rbm-39 (RNA Binding Motif protein homolog) in Caenorhabditis elegans

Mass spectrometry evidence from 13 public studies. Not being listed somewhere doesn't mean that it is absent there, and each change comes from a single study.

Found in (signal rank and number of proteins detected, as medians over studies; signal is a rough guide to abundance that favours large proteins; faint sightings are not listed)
whole animal; no. 1800 of 5500 (2 studies, 1500 to 2000)
young adult; no. 1700 of 4900 (1 study)
whole organism; no. 1800 of 4500 (5 studies, 1500 to 2900)
gonad; no. 1500 of 2500 (1 study)

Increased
adult day 10 vs adult day 1, in single whole adult Caenorhabditis elegans worms: 1.7× (n=10)
adult day 10 vs adult day 5, in single whole adult Caenorhabditis elegans worms: quantified only in Day 10 (n=10)
day 6 vs day 0, wild type, in insoluble protein aggregates from Caenorhabditis elegans: 3.3× (n=3)
added Sip1 vs no added chaperone, in soluble fraction of lysate from non-synchronized hsp-17 deletion Caenorhabditis elegans heated at 37 °C: quantified only in plus Sip1 (n=4)

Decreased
vhl-1(ok161) mutant vs wild type, in young adult Caenorhabditis elegans worms: 1.7× (n=3)

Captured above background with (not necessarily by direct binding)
TurboID::PRG-1 pull-down vs TurboID::PIE-1 3'UTR control, in TurboID proximity-labelling pull-downs from adult Caenorhabditis elegans: 3.2× (n=3)

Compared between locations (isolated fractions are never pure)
gonad vs intestine, single-worm tissue, in Caenorhabditis elegans: 9× higher (n=6)
gonad vs intestine, tissue pooled from five worms, in Caenorhabditis elegans: 8.9× higher (n=4)
gonad vs intestine, in Caenorhabditis elegans: 6.6× higher (n=3)